**Protein abundance in human SK-HEP-1 liver cancer cells grown as a 2D monolayer [1-454 of 3637]**

SK-HEP-1 is a human liver cancer cell line that is widely used in hepatocellular carcinoma research, although it is thought to derive from liver endothelial rather than hepatocyte lineage. Here the cells were grown as a conventional flat monolayer, the reference condition in a comparison of two- and three-dimensional culture. Proteins were quantified from whole-cell extracts in a SILAC experiment.

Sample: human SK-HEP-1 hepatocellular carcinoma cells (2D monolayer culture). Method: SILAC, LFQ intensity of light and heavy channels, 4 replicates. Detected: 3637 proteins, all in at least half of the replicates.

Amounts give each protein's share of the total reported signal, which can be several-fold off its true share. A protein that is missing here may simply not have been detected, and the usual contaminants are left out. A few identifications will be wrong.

ACTG1 (Actin, cytoplasmic 2): 1.2%; H2BC14/H2BC15/H2BC9/… (Histone H2B type 1-M): 1%; H4C1 (Histone H4): 0.95%; VIM (Vimentin): 0.84%; H2AC6 (Histone H2A type 1-C): 0.71%; GAPDH (Glyceraldehyde-3-phosphate dehydrogenase): 0.66%; TUBA1B (Tubulin alpha-1B chain): 0.6%; ANXA2/ANXA2P2 (Annexin A2): 0.59%; KRT8 (Keratin, type II cytoskeletal 8): 0.58%; H3C15 (Histone H3.2): 0.55%; EEF1A1/EEF1A1P5 (Elongation factor 1-alpha 1): 0.49%; HNRNPA2B1 (Heterogeneous nuclear ribonucleoproteins A2/B1): 0.49%; TUBB4B (Tubulin beta-4B chain): 0.45%; PKM (Pyruvate kinase PKM): 0.43%; CALM3/CALM2/CALM1 (Calmodulin-3): 0.42%; ENO1 (Alpha-enolase): 0.42%; NPM1 (Nucleophosmin): 0.42%; HSP90AB1 (Heat shock protein HSP 90-beta): 0.41%; ACTN4 (Alpha-actinin-4): 0.41%; ANXA1 (Annexin A1): 0.4%; TUBB (Tubulin beta chain): 0.4%; PFN1 (Profilin-1): 0.39%.
CSE1L (Exportin-2): 0.39%; ACTN1 (Alpha-actinin-1): 0.39%; NME2 (Nucleoside diphosphate kinase B): 0.37%; CFL1 (Cofilin-1): 0.34%; FASN (Fatty acid synthase): 0.33%; EIF4A1 (Eukaryotic initiation factor 4A-I): 0.32%; PPIA (Peptidyl-prolyl cis-trans isomerase A): 0.32%; MYH9 (Myosin-9): 0.32%; LDHA (L-lactate dehydrogenase A chain): 0.32%; COPA (Coatomer subunit alpha): 0.31%; H1-2 (Histone H1.2): 0.31%; TGM2 (Protein-glutamine gamma-glutamyltransferase 2): 0.31%; YWHAE (14-3-3 protein epsilon): 0.31%; HSPD1 (60 kDa heat shock protein, mitochondrial): 0.3%; LDHB (L-lactate dehydrogenase B chain): 0.3%; HSPA8 (Heat shock cognate 71 kDa protein): 0.3%; TKT (Transketolase): 0.29%; YWHAZ (14-3-3 protein zeta/delta): 0.29%; RPL15 (Large ribosomal subunit protein eL15): 0.29%; TPI1 (Triosephosphate isomerase): 0.28%; S100A6 (Protein S100-A6): 0.27%; KRT18 (Keratin, type I cytoskeletal 18): 0.27%.
HNRNPA1/HNRNPA1L2 (Heterogeneous nuclear ribonucleoprotein A1): 0.26%; EZR (Ezrin): 0.26%; CAP1 (Adenylyl cyclase-associated protein 1): 0.25%; LMNA (Prelamin-A/C): 0.25%; HSP90AA1 (Heat shock protein HSP 90-alpha): 0.25%; NCL (Nucleolin): 0.25%; PGK1 (Phosphoglycerate kinase 1): 0.25%; CLIC1 (Chloride intracellular channel protein 1): 0.25%; ALDOA (Fructose-bisphosphate aldolase A): 0.25%; ANPEP (Aminopeptidase N): 0.24%; RAN (GTP-binding nuclear protein Ran): 0.23%; ANXA5 (Annexin A5): 0.23%; HSP90B1 (Endoplasmin): 0.23%; PPIB (Peptidyl-prolyl cis-trans isomerase B): 0.23%; HSPA5 (Endoplasmic reticulum chaperone BiP): 0.23%; RPSA (Small ribosomal subunit protein uS2): 0.22%; TPM4 (Tropomyosin alpha-4 chain): 0.22%; RPS27A (Ubiquitin-ribosomal protein eS31 fusion protein): 0.22%; MYL6 (Myosin light polypeptide 6): 0.22%; ATP5F1B (ATP synthase F(1) complex subunit beta, mitochondrial): 0.22%; RPS8 (Small ribosomal subunit protein eS8): 0.22%; CLTC (Clathrin heavy chain 1): 0.21%.
RPS3A (Small ribosomal subunit protein eS1): 0.21%; KPNB1 (Importin subunit beta-1): 0.21%; PGAM1 (Phosphoglycerate mutase 1): 0.21%; CCT3 (T-complex protein 1 subunit gamma): 0.21%; RPL7 (Large ribosomal subunit protein uL30): 0.2%; RPL23 (Large ribosomal subunit protein uL14): 0.2%; EEF2 (Elongation factor 2): 0.2%; CCT4 (T-complex protein 1 subunit delta): 0.2%; RPL4 (Large ribosomal subunit protein uL4): 0.2%; PRDX1 (Peroxiredoxin-1): 0.19%; C1QBP (Complement component 1 Q subcomponent-binding protein, mitochondrial): 0.19%; RPS7 (Small ribosomal subunit protein eS7): 0.19%; RPS18 (Small ribosomal subunit protein uS13): 0.19%; HSPA9 (Stress-70 protein, mitochondrial): 0.19%; HNRNPK (Heterogeneous nuclear ribonucleoprotein K): 0.19%; RPL18 (Large ribosomal subunit protein eL18): 0.19%; HSPE1 (10 kDa heat shock protein, mitochondrial): 0.19%; FLNA (Filamin-A): 0.19%; PHB2 (Prohibitin-2): 0.18%; PDIA6 (Protein disulfide-isomerase A6): 0.18%; CALR (Calreticulin): 0.18%; DDX39B (Spliceosome RNA helicase DDX39B): 0.18%.
RPS2 (Small ribosomal subunit protein uS5): 0.18%; HNRNPA3 (Heterogeneous nuclear ribonucleoprotein A3): 0.18%; SLC25A6 (ADP/ATP translocase 3): 0.18%; RPS19 (Small ribosomal subunit protein eS19): 0.18%; MIF (Macrophage migration inhibitory factor): 0.18%; RPS5 (Small ribosomal subunit protein uS7): 0.18%; RPL19 (Large ribosomal subunit protein eL19): 0.18%; RTN4 (Reticulon-4): 0.18%; CANX (Calnexin): 0.18%; P4HB (Protein disulfide-isomerase): 0.17%; RPLP0 (Large ribosomal subunit protein uL10): 0.17%; EEF1G (Elongation factor 1-gamma): 0.17%; H2BC21/H2BC3/H2BC17/… (Histone H2B type 2-E): 0.17%; RPS16 (Small ribosomal subunit protein uS9): 0.16%; RPL13 (Large ribosomal subunit protein eL13): 0.16%; H3-7 (Histone H3-7): 0.16%; PDIA3 (Protein disulfide-isomerase A3): 0.16%; AHNAK (Neuroblast differentiation-associated protein AHNAK): 0.16%; TPT1 (Translationally-controlled tumor protein): 0.16%; S100A11 (Protein S100-A11): 0.16%; MDH2 (Malate dehydrogenase, mitochondrial): 0.16%; HNRNPC (Heterogeneous nuclear ribonucleoproteins C1/C2): 0.16%.
RPS9 (Small ribosomal subunit protein uS4): 0.16%; TUBA1C (Tubulin alpha-1C chain): 0.16%; GSTP1 (Glutathione S-transferase P): 0.16%; RPS10 (Small ribosomal subunit protein eS10): 0.16%; NME1 (Nucleoside diphosphate kinase A): 0.16%; ATP5F1A (ATP synthase F(1) complex subunit alpha, mitochondrial): 0.16%; RPL27 (Large ribosomal subunit protein eL27): 0.16%; TSNAX (Translin-associated protein X): 0.16%; FLNB (Filamin-B): 0.15%; RPS3 (Small ribosomal subunit protein uS3): 0.15%; HNRNPD (Heterogeneous nuclear ribonucleoprotein D0): 0.15%; RPL26 (Large ribosomal subunit protein uL24): 0.15%; RPLP2 (Large ribosomal subunit protein P2): 0.15%; CALU (Calumenin): 0.15%; SFPQ (Splicing factor, proline- and glutamine-rich): 0.15%; RPS15A (Small ribosomal subunit protein uS8): 0.15%; GANAB (Neutral alpha-glucosidase AB): 0.15%; RPL11 (Large ribosomal subunit protein uL5): 0.15%; RPL14 (Large ribosomal subunit protein eL14): 0.15%; PHB1 (Prohibitin 1): 0.15%; ACTB (Actin, cytoplasmic 1): 0.14%; RPS11 (Small ribosomal subunit protein uS17): 0.14%.
CTSB (Cathepsin B): 0.14%; EIF5A/EIF5AL1 (Eukaryotic translation initiation factor 5A-1): 0.14%; XRCC5 (X-ray repair cross-complementing protein 5): 0.14%; MSN (Moesin): 0.14%; RPL29 (Large ribosomal subunit protein eL29): 0.14%; RPS25 (Small ribosomal subunit protein eS25): 0.14%; RPL7A (Large ribosomal subunit protein eL8): 0.14%; RPL35A (Large ribosomal subunit protein eL33): 0.14%; NAP1L1 (Nucleosome assembly protein 1-like 1): 0.14%; RACK1 (Small ribosomal subunit protein RACK1): 0.14%; HNRNPU (Heterogeneous nuclear ribonucleoprotein U): 0.13%; RCN1 (Reticulocalbin-1): 0.13%; RPL27A (Large ribosomal subunit protein uL15): 0.13%; GDI2 (Rab GDP dissociation inhibitor beta): 0.13%; TCP1 (T-complex protein 1 subunit alpha): 0.13%; PCBP1 (Poly(rC)-binding protein 1): 0.13%; LGALS1 (Galectin-1): 0.13%; RPS20 (Small ribosomal subunit protein uS10): 0.13%; ARF1/ARF3 (ADP-ribosylation factor 1): 0.13%; SERBP1 (SERPINE1 mRNA-binding protein 1): 0.13%; MYOF (Myoferlin): 0.13%; SNRPD3 (Small nuclear ribonucleoprotein Sm D3): 0.13%.
ACLY (ATP-citrate synthase): 0.13%; MYL12A/MYL12B (Myosin regulatory light chain 12A): 0.13%; RPS28 (Small ribosomal subunit protein eS28): 0.13%; RPS4X (Small ribosomal subunit protein eS4, X isoform): 0.13%; SFN (14-3-3 protein sigma): 0.13%; FDPS (Farnesyl pyrophosphate synthase): 0.13%; PRDX6 (Peroxiredoxin-6): 0.13%; SLC25A3 (Solute carrier family 25 member 3): 0.13%; RPL6 (Large ribosomal subunit protein eL6): 0.13%; MME (Neprilysin): 0.12%; RPS13 (Small ribosomal subunit protein uS15): 0.12%; CCT2 (T-complex protein 1 subunit beta): 0.12%; CAV1 (Caveolin-1): 0.12%; RPLP1 (Large ribosomal subunit protein P1): 0.12%; SRSF3 (Serine/arginine-rich splicing factor 3): 0.12%; RPL3 (Large ribosomal subunit protein uL3): 0.12%; RPL5 (Large ribosomal subunit protein uL18): 0.12%; RPL24 (Large ribosomal subunit protein eL24): 0.12%; RPL10 (Large ribosomal subunit protein uL16): 0.12%; RPS6 (Small ribosomal subunit protein eS6): 0.12%; CD44 (CD44 antigen): 0.12%; XRCC6 (X-ray repair cross-complementing protein 6): 0.12%.
AHCY (Adenosylhomocysteinase): 0.12%; H3C1/H3-4/H3-5 (Histone H3.1): 0.12%; RPL31 (Large ribosomal subunit protein eL31): 0.12%; YWHAB (14-3-3 protein beta/alpha): 0.12%; HNRNPM (Heterogeneous nuclear ribonucleoprotein M): 0.12%; RPL17 (Large ribosomal subunit protein uL22): 0.12%; RPL23A (Large ribosomal subunit protein uL23): 0.12%; PLEC (Plectin): 0.12%; ARHGDIA (Rho GDP-dissociation inhibitor 1): 0.12%; H1-4/H1-3 (Histone H1.4): 0.12%; RPL8 (Large ribosomal subunit protein uL2): 0.12%; MDH1 (Malate dehydrogenase, cytoplasmic): 0.12%; PAFAH1B3 (Platelet-activating factor acetylhydrolase IB subunit alpha1): 0.11%; RPL30 (Large ribosomal subunit protein eL30): 0.11%; HSPB1 (Heat shock protein beta-1): 0.11%; PGD (6-phosphogluconate dehydrogenase, decarboxylating): 0.11%; HNRNPR (Heterogeneous nuclear ribonucleoprotein R): 0.11%; PDIA4 (Protein disulfide-isomerase A4): 0.11%; PTMA (Prothymosin alpha): 0.11%; CAVIN1 (Caveolae-associated protein 1): 0.11%; RPL12 (Large ribosomal subunit protein uL11): 0.11%; RANBP1 (Ran-specific GTPase-activating protein): 0.11%.
YWHAQ (14-3-3 protein theta): 0.11%; NACA (Nascent polypeptide-associated complex subunit alpha, muscle-specific form): 0.11%; EEF1B2 (Elongation factor 1-beta): 0.11%; RPL18A (Large ribosomal subunit protein eL20): 0.11%; LRRC59 (Leucine-rich repeat-containing protein 59): 0.11%; H3-3A (Histone H3.3): 0.11%; RPS14 (Small ribosomal subunit protein uS11): 0.11%; TAGLN2 (Transgelin-2): 0.11%; RHOA (Transforming protein RhoA): 0.11%; RPL21 (Large ribosomal subunit protein eL21): 0.11%; UBA1 (Ubiquitin-like modifier-activating enzyme 1): 0.11%; PFKP (ATP-dependent 6-phosphofructokinase, platelet type): 0.11%; VCP (Transitional endoplasmic reticulum ATPase): 0.1%; NONO (Non-POU domain-containing octamer-binding protein): 0.1%; RPL22 (Large ribosomal subunit protein eL22): 0.1%; HMGB1/HMGB1P1 (High mobility group protein B1): 0.1%; RPS17 (Small ribosomal subunit protein eS17): 0.1%; RPS23 (Small ribosomal subunit protein uS12): 0.1%; SLC25A5 (ADP/ATP translocase 2): 0.1%; RPL32 (Large ribosomal subunit protein eL32): 0.1%; PSMD11 (26S proteasome non-ATPase regulatory subunit 11): 0.1%; RPS27L (Ribosomal protein eS27-like): 0.1%.
TXNRD1 (Thioredoxin reductase 1, cytoplasmic): 0.1%; RPL13A (Large ribosomal subunit protein uL13): 0.1%; ATIC (Bifunctional purine biosynthesis protein ATIC): 0.1%; GPI (Glucose-6-phosphate isomerase): 0.1%; RPS26/RPS26P11 (Small ribosomal subunit protein eS26): 0.1%; TUBB2B (Tubulin beta-2B chain): 0.1%; RPL10A (Large ribosomal subunit protein uL1): 0.1%; CS (Citrate synthase, mitochondrial): 0.1%; RPL35 (Large ribosomal subunit protein uL29): 0.099%; EIF3A (Eukaryotic translation initiation factor 3 subunit A): 0.099%; ARPC4 (Actin-related protein 2/3 complex subunit 4): 0.099%; DDX21 (Nucleolar RNA helicase 2): 0.099%; PA2G4 (Proliferation-associated protein 2G4): 0.099%; RPN1 (Dolichyl-diphosphooligosaccharide--protein glycosyltransferase subunit 1): 0.099%; RAB1A (Ras-related protein Rab-1A): 0.099%; GNB2 (Guanine nucleotide-binding protein G(I)/G(S)/G(T) subunit beta-2): 0.098%; CCT6A (T-complex protein 1 subunit zeta): 0.098%; MT-CO2 (Cytochrome c oxidase subunit 2): 0.097%; VDAC1 (Non-selective voltage-gated ion channel VDAC1): 0.096%; H1-0 (Histone H1.0): 0.096%; EBP (3-beta-hydroxysteroid-Delta(8),Delta(7)-isomerase): 0.095%; RPL9 (Large ribosomal subunit protein uL6): 0.095%.
FUS (RNA-binding protein FUS): 0.094%; GOT2 (Aspartate aminotransferase, mitochondrial): 0.094%; HSP90AB2P (Putative heat shock protein HSP 90-beta 2): 0.094%; RPL34 (Large ribosomal subunit protein eL34): 0.094%; SYNCRIP (Heterogeneous nuclear ribonucleoprotein Q): 0.094%; PEBP1 (Phosphatidylethanolamine-binding protein 1): 0.093%; TPM3 (Tropomyosin alpha-3 chain): 0.093%; ANXA6 (Annexin A6): 0.092%; CCT8 (T-complex protein 1 subunit theta): 0.091%; VCL (Vinculin): 0.091%; PABPC1 (Polyadenylate-binding protein 1): 0.091%; IQGAP1 (Ras GTPase-activating-like protein IQGAP1): 0.09%; CORO1C (Coronin-1C): 0.09%; FBL (rRNA 2'-O-methyltransferase fibrillarin): 0.089%; LAMP2 (Lysosome-associated membrane glycoprotein 2): 0.088%; PREP (Prolyl endopeptidase): 0.088%; S100A10 (Protein S100-A10): 0.088%; EEF1D (Elongation factor 1-delta): 0.088%; RPL28 (Large ribosomal subunit protein eL28): 0.088%; HNRNPL (Heterogeneous nuclear ribonucleoprotein L): 0.087%; ALYREF (THO complex subunit 4): 0.087%; PTBP1 (Polypyrimidine tract-binding protein 1): 0.086%.
DTYMK (Thymidylate kinase): 0.086%; PYGL (Glycogen phosphorylase, liver form): 0.085%; HLA-A (HLA class I histocompatibility antigen, A alpha chain): 0.085%; HNRNPH1 (Heterogeneous nuclear ribonucleoprotein H): 0.085%; FLNC (Filamin-C): 0.084%; YBX1 (Y-box-binding protein 1): 0.084%; RAB11B/RAB11A (Ras-related protein Rab-11B): 0.084%; GARS1 (Glycine--tRNA ligase): 0.084%; SHMT2 (Serine hydroxymethyltransferase, mitochondrial): 0.084%; TUFM (Elongation factor Tu, mitochondrial): 0.084%; CAPZA1 (F-actin-capping protein subunit alpha-1): 0.083%; MARCKS (Myristoylated alanine-rich C-kinase substrate): 0.083%; ILF2 (Interleukin enhancer-binding factor 2): 0.082%; TXN (Thioredoxin): 0.082%; RPS29 (Small ribosomal subunit protein uS14): 0.081%; ERP29 (Endoplasmic reticulum resident protein 29): 0.08%; COTL1 (Coactosin-like protein): 0.08%; SNRPD1 (Small nuclear ribonucleoprotein Sm D1): 0.079%; TUBB8 (Tubulin beta-8 chain): 0.079%; BCAP31 (B-cell receptor-associated protein 31): 0.079%; PCBP2 (Poly(rC)-binding protein 2): 0.079%; WARS1 (Tryptophan--tRNA ligase, cytoplasmic): 0.079%.
PHGDH (D-3-phosphoglycerate dehydrogenase): 0.078%; UAP1 (UDP-N-acetylhexosamine pyrophosphorylase): 0.078%; SET (Protein SET): 0.078%; PPP1CA (Serine/threonine-protein phosphatase PP1-alpha catalytic subunit): 0.078%; BASP1 (Brain acid soluble protein 1): 0.078%; STIP1 (Stress-induced-phosphoprotein 1): 0.078%; RPS12 (Small ribosomal subunit protein eS12): 0.078%; HMGA1 (High mobility group protein HMG-I/HMG-Y): 0.077%; SPTBN1 (Spectrin beta chain, non-erythrocytic 1): 0.077%; H2AZ2/H2AZ1 (Histone H2A.V): 0.077%; G3BP1 (Ras GTPase-activating protein-binding protein 1): 0.076%; CCT7 (T-complex protein 1 subunit eta): 0.075%; ITGB1 (Integrin beta-1): 0.075%; SRSF1 (Serine/arginine-rich splicing factor 1): 0.075%; KRT19 (Keratin, type I cytoskeletal 19): 0.074%; ARPC2 (Actin-related protein 2/3 complex subunit 2): 0.074%; PTGES3 (Prostaglandin E synthase 3): 0.074%; TPM1 (Tropomyosin alpha-1 chain): 0.074%; EHD1 (EH domain-containing protein 1): 0.074%; AHSA1 (Activator of 90 kDa heat shock protein ATPase homolog 1): 0.073%; SNRPD2 (Small nuclear ribonucleoprotein Sm D2): 0.073%; CACYBP (Calcyclin-binding protein): 0.073%.
CCT5 (T-complex protein 1 subunit epsilon): 0.073%; SRP72 (Signal recognition particle subunit SRP72): 0.072%; DYNC1H1 (Cytoplasmic dynein 1 heavy chain 1): 0.072%; RPL38 (Large ribosomal subunit protein eL38): 0.072%; LARP1 (La-related protein 1): 0.072%; NUDC (Nuclear migration protein nudC): 0.072%; VAT1 (Synaptic vesicle membrane protein VAT-1 homolog): 0.071%; ACAT2 (Acetyl-CoA acetyltransferase, cytosolic): 0.071%; PPP2R1A (Serine/threonine-protein phosphatase 2A 65 kDa regulatory subunit A alpha isoform): 0.071%; YARS1 (Tyrosine--tRNA ligase, cytoplasmic): 0.071%; RAB6A (Ras-related protein Rab-6A): 0.071%; TLN1 (Talin-1): 0.07%; DDOST (Dolichyl-diphosphooligosaccharide--protein glycosyltransferase 48 kDa subunit): 0.07%; SERPINH1 (Serpin H1): 0.07%; OLA1 (Obg-like ATPase 1): 0.07%; RAB7A (Ras-related protein Rab-7a): 0.069%; GLO1 (Lactoylglutathione lyase): 0.069%; RPS24 (Small ribosomal subunit protein eS24): 0.069%; PLIN3 (Perilipin-3): 0.069%; SAE1 (SUMO-activating enzyme subunit 1): 0.069%; HSPA4 (Heat shock 70 kDa protein 4): 0.069%; VDAC2 (Non-selective voltage-gated ion channel VDAC2): 0.069%.
LMNB1 (Lamin-B1): 0.069%; CKAP4 (Cytoskeleton-associated protein 4): 0.069%; DDX5 (Probable ATP-dependent RNA helicase DDX5): 0.068%; YWHAG (14-3-3 protein gamma): 0.068%; SSB (Lupus La protein): 0.068%; SP100 (Nuclear autoantigen Sp-100): 0.068%; DHX9 (ATP-dependent RNA helicase A): 0.068%; UBE2V1 (Ubiquitin-conjugating enzyme E2 variant 1): 0.067%; PRKDC (DNA-dependent protein kinase catalytic subunit): 0.067%; NIBAN2 (Protein Niban 2): 0.067%; HDGF (Hepatoma-derived growth factor): 0.067%; ACTR2 (Actin-related protein 2): 0.067%; PRDX5 (Peroxiredoxin-5, mitochondrial): 0.067%; KHDRBS1 (KH domain-containing, RNA-binding, signal transduction-associated protein 1): 0.067%; CAPG (Macrophage-capping protein): 0.066%; PSMD12 (26S proteasome non-ATPase regulatory subunit 12): 0.066%; DPYSL2 (Dihydropyrimidinase-related protein 2): 0.066%; PRKCSH (Glucosidase 2 subunit beta): 0.066%; SND1 (Staphylococcal nuclease domain-containing protein 1): 0.066%; GART (Trifunctional purine biosynthetic protein adenosine-3): 0.066%; RBMX (RNA-binding motif protein, X chromosome): 0.066%; RPN2 (Dolichyl-diphosphooligosaccharide--protein glycosyltransferase subunit 2): 0.066%.
RAP1B/RAP1BL (Ras-related protein Rap-1b): 0.066%; UQCRC2 (Cytochrome b-c1 complex subunit 2, mitochondrial): 0.065%; CHD4 (Chromodomain-helicase-DNA-binding protein 4): 0.065%; ACSL4 (Long-chain-fatty-acid--CoA ligase 4): 0.065%; SLC3A2 (Amino acid transporter heavy chain SLC3A2): 0.065%; TMPO (Lamina-associated polypeptide 2, isoform alpha): 0.065%; EIF4A3 (Eukaryotic initiation factor 4A-III): 0.064%; RPL37A (Large ribosomal subunit protein eL43): 0.064%; TNPO1 (Transportin-1): 0.064%; CYCS (Cytochrome c): 0.064%; SLC25A1 (Tricarboxylate transport protein, mitochondrial): 0.064%; CYB5B (Cytochrome b5 type B): 0.063%; AARS1 (Alanine--tRNA ligase, cytoplasmic): 0.063%; RPL36 (Large ribosomal subunit protein eL36): 0.063%; EIF2S3 (Eukaryotic translation initiation factor 2 subunit 3): 0.063%; RAI14 (Ankycorbin): 0.063%; PSMB8 (Proteasome subunit beta type-8): 0.063%; SRP14 (Signal recognition particle 14 kDa protein): 0.062%; TUBB3 (Tubulin beta-3 chain): 0.062%; TMED10 (Transmembrane emp24 domain-containing protein 10): 0.062%; RAB5C (Ras-related protein Rab-5C): 0.062%; RAB10 (Ras-related protein Rab-10): 0.062%.
PSMD6 (26S proteasome non-ATPase regulatory subunit 6): 0.062%; FKBP1A (Peptidyl-prolyl cis-trans isomerase FKBP1A): 0.062%; IDH1 (Isocitrate dehydrogenase [NADP] cytoplasmic): 0.061%; LRPPRC (Leucine-rich PPR motif-containing protein, mitochondrial): 0.061%; TUBB6 (Tubulin beta-6 chain): 0.061%; PSMA5 (Proteasome subunit alpha type-5): 0.061%; PSMA4 (Proteasome subunit alpha type-4): 0.061%; TALDO1 (Transaldolase): 0.061%; EWSR1 (RNA-binding protein EWS): 0.061%; PSMD2 (26S proteasome non-ATPase regulatory subunit 2): 0.061%; IMPDH2 (Inosine-5'-monophosphate dehydrogenase 2): 0.061%; PSMC4 (26S proteasome regulatory subunit 6B): 0.06%; G6PD (Glucose-6-phosphate 1-dehydrogenase): 0.06%; PSMA1 (Proteasome subunit alpha type-1): 0.06%; MATR3 (Matrin-3): 0.059%; RAC1 (Ras-related C3 botulinum toxin substrate 1): 0.059%; MYO1C (Unconventional myosin-Ic): 0.059%; STOM (Stomatin): 0.059%; EPRS1 (Bifunctional glutamate/proline--tRNA ligase): 0.059%; HNRNPAB (Heterogeneous nuclear ribonucleoprotein A/B): 0.058%; AP2A2 (AP-2 complex subunit alpha-2): 0.058%; HMGN2 (Non-histone chromosomal protein HMG-17): 0.058%.
PSMA7 (Proteasome subunit alpha type-7): 0.058%; ATP5F1C (ATP synthase F(1) complex subunit gamma, mitochondrial): 0.058%; EIF2S1 (Eukaryotic translation initiation factor 2 subunit 1): 0.058%; SMS (Spermine synthase): 0.058%; KIF5B (Kinesin-1 heavy chain): 0.058%; WDR1 (WD repeat-containing protein 1): 0.058%; PSMA6 (Proteasome subunit alpha type-6): 0.057%; CUL4B (Cullin-4B): 0.057%; NAP1L4 (Nucleosome assembly protein 1-like 4): 0.057%; PRDX3 (Thioredoxin-dependent peroxide reductase, mitochondrial): 0.057%; B2M (Beta-2-microglobulin): 0.057%; HSPA1B/HSPA1A (Heat shock 70 kDa protein 1B): 0.057%; MAP4 (Microtubule-associated protein 4): 0.056%; MACROH2A1 (Core histone macro-H2A.1): 0.056%; EIF2S2 (Eukaryotic translation initiation factor 2 subunit 2): 0.056%; NNMT (Nicotinamide N-methyltransferase): 0.056%; SRSF7 (Serine/arginine-rich splicing factor 7): 0.056%; HADHA (Trifunctional enzyme subunit alpha, mitochondrial): 0.056%; ERH (Enhancer of rudimentary homolog): 0.055%; SEC22B (Vesicle-trafficking protein SEC22b): 0.055%; CD63 (CD63 antigen): 0.055%; DDX3X (ATP-dependent RNA helicase DDX3X): 0.055%.
RO60 (RNA-binding protein RO60): 0.055%; ASNS (Asparagine synthetase [glutamine-hydrolyzing]): 0.054%; NARS1 (Asparagine--tRNA ligase, cytoplasmic): 0.054%; CAD (Multifunctional protein CAD): 0.054%; ALDOC (Fructose-bisphosphate aldolase C): 0.054%; CYB5R3 (NADH-cytochrome b5 reductase 3): 0.054%; ATP5PF (ATP synthase peripheral stalk subunit F6, mitochondrial): 0.054%; TARS1 (Threonine--tRNA ligase 1, cytoplasmic): 0.054%; PRMT1 (Protein arginine N-methyltransferase 1): 0.054%; SRSF2 (Serine/arginine-rich splicing factor 2): 0.054%; ATP5PB (ATP synthase peripheral stalk subunit b, mitochondrial): 0.054%; MTHFD1 (C-1-tetrahydrofolate synthase, cytoplasmic): 0.054%; AK2 (Adenylate kinase 2, mitochondrial): 0.054%; CLTA (Clathrin light chain A): 0.053%; ANP32A (Acidic leucine-rich nuclear phosphoprotein 32 family member A): 0.053%; RPS15 (Small ribosomal subunit protein uS19): 0.053%; CAPN2 (Calpain-2 catalytic subunit): 0.053%; TXNDC5 (Thioredoxin domain-containing protein 5): 0.053%; APEX1 (DNA repair nuclease/redox regulator APEX1): 0.053%; ACTR3 (Actin-related protein 3): 0.052%; EIF6 (Eukaryotic translation initiation factor 6): 0.052%; MAT2A (S-adenosylmethionine synthase isoform type-2): 0.052%.
IPO5 (Importin-5): 0.052%; DLD (Dihydrolipoyl dehydrogenase, mitochondrial): 0.052%; ABCC1 (Multidrug resistance-associated protein 1): 0.052%; ACSL3 (Fatty acid CoA ligase Acsl3): 0.052%; NUP107 (Nuclear pore complex protein Nup107): 0.052%; IFITM3/IFITM1/IFITM2 (Interferon-induced transmembrane protein 3): 0.052%; PSMC1 (26S proteasome regulatory subunit 4): 0.052%; PSMC5 (26S proteasome regulatory subunit 8): 0.052%; MVP (Major vault protein): 0.052%; HMGB2 (High mobility group protein B2): 0.052%; UBE2N (Ubiquitin-conjugating enzyme E2 N): 0.052%; TUBB4A (Tubulin beta-4A chain): 0.051%; ARF4 (ADP-ribosylation factor 4): 0.051%; NASP (Nuclear autoantigenic sperm protein): 0.051%.

Vimentin and annexins A1 and A2 rank near the top alongside actins, tubulins, histones and glycolytic enzymes, fitting the mesenchymal character of this line. Hepatocyte-specific proteins are far less prominent than in hepatocyte-derived lines.